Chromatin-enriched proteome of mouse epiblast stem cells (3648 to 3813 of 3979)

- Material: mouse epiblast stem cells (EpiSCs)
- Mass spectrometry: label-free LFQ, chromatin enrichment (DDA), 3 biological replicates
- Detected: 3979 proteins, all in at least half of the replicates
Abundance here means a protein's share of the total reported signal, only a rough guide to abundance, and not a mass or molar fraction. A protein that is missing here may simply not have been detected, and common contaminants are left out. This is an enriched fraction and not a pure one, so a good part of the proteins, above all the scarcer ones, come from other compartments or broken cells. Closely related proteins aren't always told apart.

Ccdc102a (Coiled-coil domain-containing protein 102A): 6.2 ppm, found in 2 of 3; Pdcd7 (Programmed cell death protein 7): 6.2 ppm, annotated in: nucleus; Lrif1 (Ligand-dependent nuclear receptor-interacting factor 1): 6.2 ppm, annotated in: chromosome and nucleus; Lrrfip1 (Leucine-rich repeat flightless-interacting protein 1): 6.2 ppm, annotated in: nucleus and cytoplasm; Ppp4r1 (Serine/threonine-protein phosphatase 4 regulatory subunit 1): 6.2 ppm; Marcksl1 (MARCKS-related protein): 6.2 ppm, found in 2 of 3, annotated in: cytoplasm and cytoskeleton; Ppp6r1 (Serine/threonine-protein phosphatase 6 regulatory subunit 1): 6.2 ppm, found in 2 of 3, annotated in: cytoplasm; Aifm1 (Apoptosis-inducing factor 1, mitochondrial): 6.2 ppm, annotated in: mitochondrion and cytoplasm; Fam133b (Protein FAM133B): 6.1 ppm, found in 2 of 3; Phc2 (Polyhomeotic-like protein 2): 6.1 ppm, annotated in: nucleus; E9PUS6: 6.1 ppm, found in 2 of 3; Gm14393 (Predicted gene 14393): 6.1 ppm, found in 2 of 3; Trerf1 (Transcriptional-regulating factor 1): 6.1 ppm, found in 2 of 3, annotated in: nucleus; Spag5 (Sperm-associated antigen 5): 6.1 ppm, found in 2 of 3, annotated in: cytoplasm and cytoskeleton; Polr3f (DNA-directed RNA polymerase III subunit RPC6): 6 ppm, found in 2 of 3, annotated in: nucleus; Prorsd1 (Prolyl-tRNA synthetase associated domain-containing protein 1): 6 ppm, found in 2 of 3; Dis3l2 (DIS3-like exonuclease 2): 6 ppm, annotated in: cytoplasm and p-body; Bckdha (2-oxoisovalerate dehydrogenase subunit alpha, mitochondrial): 6 ppm, annotated in: mitochondrion; Sapcd2 (Suppressor APC domain-containing protein 2): 6 ppm, annotated in: cytoplasm and nucleus; Dus2 (tRNA-dihydrouridine(20) synthase [NAD(P)+]-like): 6 ppm, found in 2 of 3, annotated in: cytoplasm and endoplasmic reticulum; Plxna1 (Plexin-A1): 6 ppm, found in 2 of 3, annotated in: cell membrane; Pacs1 (Phosphofurin acidic cluster sorting protein 1): 6 ppm, found in 2 of 3, annotated in: Golgi; Fhip1b (FHF complex subunit HOOK-interacting protein 1B): 6 ppm; Gm17067 (Predicted gene 17067): 5.9 ppm; Slc12a7 (Solute carrier family 12 member 7): 5.9 ppm, annotated in: cell membrane; Nanog (Homeobox protein NANOG): 5.9 ppm, found in 2 of 3, annotated in: nucleus; Ift140 (Intraflagellar transport protein 140 homolog): 5.9 ppm, annotated in: cytoplasm and cytoskeleton; Ppp1r18 (Phostensin): 5.9 ppm, annotated in: cytoplasm and cytoskeleton; Nr2f2 (COUP transcription factor 2): 5.9 ppm, annotated in: nucleus.
Sptlc1 (Serine palmitoyltransferase 1): 5.9 ppm, annotated in: endoplasmic reticulum; Top3a (DNA topoisomerase 3-alpha): 5.9 ppm, found in 2 of 3, annotated in: mitochondrion; Spast (Spastin): 5.9 ppm, found in 2 of 3, annotated in: membrane and endoplasmic reticulum; Aldh3a2 (Aldehyde dehydrogenase family 3 member A2): 5.9 ppm, found in 2 of 3, annotated in: membrane and microsome membrane; Bicra (BRD4-interacting chromatin-remodeling complex-associated protein): 5.9 ppm, found in 2 of 3, annotated in: nucleus; Zfp280b (Zinc finger protein 280B): 5.8 ppm, found in 2 of 3; Pank2 (Pantothenate kinase 2, mitochondrial): 5.8 ppm, found in 2 of 3, annotated in: cytoplasm and cytosol; Agpat4 (1-acyl-sn-glycerol-3-phosphate acyltransferase delta): 5.8 ppm, annotated in: endoplasmic reticulum; Cyp20a1 (Cytochrome P450 20A1): 5.8 ppm, found in 2 of 3, annotated in: membrane; Timm13 (Mitochondrial import inner membrane translocase subunit Tim13): 5.8 ppm, annotated in: mitochondrion; Fbxo7 (F-box only protein 7): 5.8 ppm, annotated in: cytoplasm and nucleus; Itpr3 (Inositol 1,4,5-trisphosphate-gated calcium channel ITPR3): 5.8 ppm, found in 2 of 3, annotated in: endoplasmic reticulum and cytoplasmic vesicle; Fkbp10 (Peptidyl-prolyl cis-trans isomerase FKBP10): 5.8 ppm, annotated in: endoplasmic reticulum; Ank2 (Ankyrin-2): 5.8 ppm, found in 2 of 3, annotated in: cytoplasm and cytoskeleton; Relch (RAB11-binding protein RELCH): 5.8 ppm, annotated in: recycling endosome and Golgi; Sugp2 (SURP and G-patch domain-containing protein 2): 5.8 ppm, found in 2 of 3, annotated in: nucleus; Marcks (Myristoylated alanine-rich C-kinase substrate): 5.8 ppm, found in 2 of 3, annotated in: cell membrane and cytoplasm; Tmed10 (Transmembrane emp24 domain-containing protein 10): 5.8 ppm, found in 2 of 3, annotated in: endoplasmic reticulum and Golgi; Ing1 (Inhibitor of growth protein 1): 5.8 ppm, annotated in: nucleus; N4bp2l2 (NEDD4-binding protein 2-like 2): 5.7 ppm, found in 2 of 3; Acadl (Long-chain specific acyl-CoA dehydrogenase, mitochondrial): 5.7 ppm, annotated in: mitochondrion; Arhgef17 (Rho guanine nucleotide exchange factor 17): 5.7 ppm; Eif1ad (Probable RNA-binding protein EIF1AD): 5.7 ppm, found in 2 of 3, annotated in: nucleus; Lmo4 (LIM domain transcription factor LMO4): 5.7 ppm, found in 2 of 3; Hebp1 (Heme-binding protein 1): 5.7 ppm, annotated in: cytoplasm; Taok1 (Serine/threonine-protein kinase TAO1): 5.7 ppm, found in 2 of 3, annotated in: cytoplasm; Dnajc10 (DnaJ homolog subfamily C member 10): 5.7 ppm, annotated in: endoplasmic reticulum; Gnas (Guanine nucleotide-binding protein G(s) subunit alpha isoforms short): 5.7 ppm, found in 2 of 3, annotated in: cell membrane; Kif1c (Kinesin-like protein KIF1C): 5.7 ppm, found in 2 of 3, annotated in: cytoplasm and cytoskeleton.
Aspm (Abnormal spindle-like microcephaly-associated protein homolog): 5.7 ppm, annotated in: cytoplasm and cytoskeleton; Me2 (NAD-dependent malic enzyme, mitochondrial): 5.7 ppm, annotated in: mitochondrion; Amot (Angiomotin): 5.7 ppm, found in 2 of 3, annotated in: cell junction and tight junction; Atl3 (Atlastin-3): 5.6 ppm, found in 2 of 3, annotated in: endoplasmic reticulum; Rcbtb2 (RCC1 and BTB domain-containing protein 2): 5.6 ppm, annotated in: cytoplasmic vesicle and secretory vesicle; Piezo1 (Piezo-type mechanosensitive ion channel component 1): 5.6 ppm, annotated in: endoplasmic reticulum and cell membrane; Tdrp (Testis development-related protein): 5.6 ppm, found in 2 of 3, annotated in: nucleus and cytoplasm; Ttc1 (Tetratricopeptide repeat protein 1): 5.6 ppm, found in 2 of 3; Zfp958 (Zinc finger protein 958): 5.6 ppm; Rtn3 (Reticulon-3): 5.6 ppm, found in 2 of 3, annotated in: endoplasmic reticulum and Golgi; Pdzd11 (PDZ domain-containing protein 11): 5.6 ppm, found in 2 of 3, annotated in: cytoplasm and cell junction; Acot9/Acot10 (Acyl-coenzyme A thioesterase 9, mitochondrial): 5.6 ppm, annotated in: mitochondrion; Ppp1r9b (Neurabin-2): 5.5 ppm, found in 2 of 3, annotated in: cytoplasm and cytoskeleton; Xpa (DNA repair protein complementing XP-A cells homolog): 5.5 ppm, annotated in: nucleus; Rhot1 (Mitochondrial Rho GTPase 1): 5.5 ppm, found in 2 of 3, annotated in: mitochondrion; Ccnb2 (G2/mitotic-specific cyclin-B2): 5.5 ppm, found in 2 of 3; Arhgef40 (Rho guanine nucleotide exchange factor 40): 5.5 ppm, annotated in: cytoplasm; Pfkfb3 (6-phosphofructo-2-kinase/fructose-2,6-biphosphatase 3): 5.5 ppm, found in 2 of 3; Uri1 (Unconventional prefoldin RPB5 interactor): 5.5 ppm, found in 2 of 3, annotated in: nucleus and cytoplasm; Acads (Short-chain specific acyl-CoA dehydrogenase, mitochondrial): 5.5 ppm, annotated in: mitochondrion; Gpatch2 (G patch domain-containing protein 2): 5.5 ppm, annotated in: nucleus and nucleolus; Znf598 (E3 ubiquitin-protein ligase ZNF598): 5.5 ppm, found in 2 of 3, annotated in: cytoplasm and cytosol; Prag1 (Inactive tyrosine-protein kinase PRAG1): 5.5 ppm, found in 2 of 3, annotated in: cytoplasm and nucleus; Map3k7 (Mitogen-activated protein kinase kinase kinase 7): 5.5 ppm, found in 2 of 3, annotated in: cytoplasm and cell membrane; Paat (ATPase PAAT): 5.5 ppm, found in 2 of 3, annotated in: cytoplasm and mitochondrion; Dennd6a (Protein DENND6A): 5.5 ppm, found in 2 of 3, annotated in: recycling endosome and cytoplasm; Paox (Peroxisomal N(1)-acetyl-spermine/spermidine oxidase): 5.4 ppm, found in 2 of 3, annotated in: peroxisome and cytoplasm; Lamb2 (Laminin subunit beta-2): 5.4 ppm, annotated in: secreted and extracellular space; Lemd2 (LEM domain-containing protein 2): 5.4 ppm, found in 2 of 3, annotated in: nucleus and cytoplasm.
Oxct1 (Succinyl-CoA:3-ketoacid coenzyme A transferase 1, mitochondrial): 5.4 ppm, annotated in: mitochondrion; Med10 (Mediator of RNA polymerase II transcription subunit 10): 5.4 ppm, annotated in: nucleus; Znf569 (Zinc finger protein 569): 5.4 ppm, annotated in: nucleus; Nucb1 (Nucleobindin-1): 5.4 ppm, found in 2 of 3, annotated in: Golgi and cytoplasm; Arhgef25 (Rho guanine nucleotide exchange factor 25): 5.4 ppm, found in 2 of 3, annotated in: cytoplasm and myofibril; Atf2 (Cyclic AMP-dependent transcription factor ATF-2): 5.4 ppm, found in 2 of 3, annotated in: nucleus and cytoplasm; Gpatch11 (G patch domain-containing protein 11): 5.4 ppm, found in 2 of 3, annotated in: chromosome and centromere; Fam91a1 (Protein FAM91A1): 5.4 ppm, annotated in: Golgi and cytoplasmic vesicle; Ciao1 (Probable cytosolic iron-sulfur protein assembly protein CIAO1): 5.3 ppm, found in 2 of 3, annotated in: cytoplasm; Pfkp (ATP-dependent 6-phosphofructokinase, platelet type): 5.3 ppm, annotated in: cytoplasm; Igf2bp2 (Insulin-like growth factor 2 mRNA-binding protein 2): 5.3 ppm, annotated in: nucleus and cytoplasm; Acsl1 (Long-chain-fatty-acid--CoA ligase 1): 5.3 ppm, found in 2 of 3, annotated in: mitochondrion and peroxisome; Rb1cc1 (RB1-inducible coiled-coil protein 1): 5.3 ppm, found in 2 of 3, annotated in: nucleus and cytoplasm; Nfkb1 (Nuclear factor NF-kappa-B p105 subunit): 5.3 ppm, annotated in: cytoplasm and nucleus; Hsd17b4 (Peroxisomal multifunctional enzyme type 2): 5.3 ppm, annotated in: peroxisome; Acot13 (Acyl-coenzyme A thioesterase 13): 5.2 ppm, found in 2 of 3, annotated in: cytoplasm and cytosol; Gsk3a (Glycogen synthase kinase-3 alpha): 5.2 ppm; Cdc26 (Anaphase-promoting complex subunit CDC26): 5.2 ppm, found in 2 of 3, annotated in: nucleus; Golm1 (Golgi membrane protein 1): 5.2 ppm, found in 2 of 3, annotated in: Golgi; Pcolce (Procollagen C-endopeptidase enhancer 1): 5.1 ppm, found in 2 of 3, annotated in: secreted; Txndc5 (Thioredoxin domain-containing protein 5): 5.1 ppm, found in 2 of 3, annotated in: endoplasmic reticulum; Otud5 (OTU domain-containing protein 5): 5.1 ppm, found in 2 of 3, annotated in: nucleus; Gemin6 (Gem-associated protein 6): 5.1 ppm, annotated in: nucleus and nucleoplasm; Pfn2 (Profilin-2): 5.1 ppm, annotated in: cytoplasm and cytoskeleton; Dpm1 (Dolichol-phosphate mannosyltransferase subunit 1): 5 ppm, found in 2 of 3, annotated in: endoplasmic reticulum; Bsg (Basigin): 5 ppm, found in 2 of 3, annotated in: cell membrane and photoreceptor inner segment; Ahsa2 (Activator of 90 kDa heat shock protein ATPase homolog 2): 5 ppm, found in 2 of 3; Zbtb44 (Zinc finger and BTB domain-containing protein 44): 5 ppm, found in 2 of 3, annotated in: nucleus; Pex5 (Peroxisomal targeting signal 1 receptor): 5 ppm, found in 2 of 3, annotated in: cytoplasm and cytosol.
Pkn1 (Serine/threonine-protein kinase N1): 5 ppm, found in 2 of 3, annotated in: cytoplasm and nucleus; Aplf (Aprataxin and PNK-like factor): 5 ppm, annotated in: nucleus and chromosome; Pikfyve (1-phosphatidylinositol 3-phosphate 5-kinase): 5 ppm, found in 2 of 3, annotated in: endosome membrane and early endosome membrane; Klhl26 (Kelch-like protein 26): 5 ppm; Ppp3ca (Protein phosphatase 3 catalytic subunit alpha): 5 ppm, found in 2 of 3, annotated in: cytoplasm and cell membrane; Pih1d1 (PIH1 domain-containing protein 1): 5 ppm, found in 2 of 3, annotated in: nucleus; Mier1 (Mesoderm induction early response protein 1): 4.9 ppm, found in 2 of 3, annotated in: nucleus; Sh2b1 (SH2B adapter protein 1): 4.9 ppm, found in 2 of 3, annotated in: cytoplasm and membrane; Ccdc85c (Coiled-coil domain-containing protein 85C): 4.9 ppm, found in 2 of 3, annotated in: cell junction and tight junction; Dcun1d1 (DCN1-like protein 1): 4.9 ppm, found in 2 of 3, annotated in: nucleus and cytoplasm; Sntb1 (Beta-1-syntrophin): 4.9 ppm, found in 2 of 3, annotated in: cell membrane and sarcolemma; Dcaf4 (DDB1- and CUL4-associated factor 4): 4.9 ppm, found in 2 of 3; Fhip2a (FHF complex subunit HOOK interacting protein 2A): 4.9 ppm, found in 2 of 3; Dicer1 (Endoribonuclease Dicer): 4.9 ppm, annotated in: cytoplasm; Rpp40 (Ribonuclease P protein subunit p40): 4.8 ppm, found in 2 of 3, annotated in: nucleus and nucleolus; Polr2i (DNA-directed RNA polymerase II subunit RPB9): 4.8 ppm, found in 2 of 3, annotated in: nucleus and nucleolus; Niban1 (Protein Niban 1): 4.8 ppm, found in 2 of 3, annotated in: cytoplasm and membrane; Alox15 (Polyunsaturated fatty acid lipoxygenase ALOX15): 4.8 ppm, annotated in: cytoplasm and cytosol; Unc119 (Protein unc-119 homolog A): 4.8 ppm, found in 2 of 3, annotated in: cytoplasm and cytoskeleton; Vps37b (Vacuolar protein sorting-associated protein 37B): 4.8 ppm, found in 2 of 3, annotated in: late endosome membrane; Ado (2-aminoethanethiol dioxygenase): 4.8 ppm, found in 2 of 3; Tmed2 (Transmembrane emp24 domain-containing protein 2): 4.8 ppm, found in 2 of 3, annotated in: cytoplasmic vesicle membrane and cytoplasmic vesicle; Tmed7 (Transmembrane emp24 domain-containing protein 7): 4.8 ppm, found in 2 of 3; Hrob (Homologous recombination OB-fold protein): 4.8 ppm, found in 2 of 3, annotated in: nucleus and chromosome; Plp2 (Proteolipid protein 2): 4.7 ppm, found in 2 of 3, annotated in: membrane; Cyria (CYFIP-related Rac1 interactor A): 4.7 ppm, annotated in: membrane; Atp5mk (ATP synthase F(0) complex subunit k, mitochondrial): 4.7 ppm, found in 2 of 3, annotated in: mitochondrion; Nr3c1 (Glucocorticoid receptor): 4.7 ppm, found in 2 of 3, annotated in: cytoplasm and nucleus; Supv3l1 (ATP-dependent RNA helicase SUPV3L1, mitochondrial): 4.7 ppm, found in 2 of 3, annotated in: nucleus and mitochondrion.
Sh3bgrl (Adapter Sh3bgrl): 4.7 ppm, annotated in: cytoplasm and cytosol; Snapin (SNARE-associated protein Snapin): 4.7 ppm, found in 2 of 3, annotated in: membrane and cytoplasm; Cnpy2 (Protein canopy homolog 2): 4.6 ppm, found in 2 of 3, annotated in: endoplasmic reticulum; Ltbp4 (Latent-transforming growth factor beta-binding protein 4): 4.6 ppm, annotated in: secreted and extracellular space; Cops7b (COP9 signalosome complex subunit 7b): 4.6 ppm, found in 2 of 3, annotated in: cytoplasm and nucleus; Parp10 (Protein mono-ADP-ribosyltransferase PARP10): 4.6 ppm, found in 2 of 3, annotated in: cytoplasm and nucleus; Mvb12a (Multivesicular body subunit 12A): 4.6 ppm, found in 2 of 3, annotated in: cytoplasm and cytoskeleton; Slmap (Sarcolemmal membrane-associated protein): 4.6 ppm, annotated in: cell membrane and sarcolemma; Galt (Galactose-1-phosphate uridylyltransferase): 4.6 ppm, found in 2 of 3; Chmp1a (Charged multivesicular body protein 1a): 4.5 ppm, found in 2 of 3, annotated in: cytoplasm and endosome membrane; Xiap (E3 ubiquitin-protein ligase XIAP): 4.5 ppm, found in 2 of 3, annotated in: cytoplasm and nucleus; Nek3 (Serine/threonine-protein kinase Nek3): 4.5 ppm, found in 2 of 3, annotated in: cytoplasm and cell projection; Trip4 (Activating signal cointegrator 1): 4.5 ppm, found in 2 of 3, annotated in: nucleus and cytoplasm; Cry1 (Cryptochrome-1): 4.5 ppm, found in 2 of 3, annotated in: cytoplasm and nucleus; Gnpat (Dihydroxyacetone phosphate acyltransferase): 4.5 ppm, found in 2 of 3, annotated in: peroxisome; Znf652 (Zinc finger protein 652): 4.5 ppm, found in 2 of 3, annotated in: nucleus; Chd3 (Chromodomain helicase DNA binding protein 3): 4.5 ppm; Pfdn4 (Prefoldin subunit 4): 4.5 ppm, found in 2 of 3; Lrrc57 (Leucine-rich repeat-containing protein 57): 4.5 ppm, annotated in: membrane; Itgb4 (Integrin beta-4): 4.5 ppm, found in 2 of 3, annotated in: cell membrane and cell junction; Tada2a (Transcriptional adapter 2-alpha): 4.5 ppm, found in 2 of 3, annotated in: nucleus and chromosome.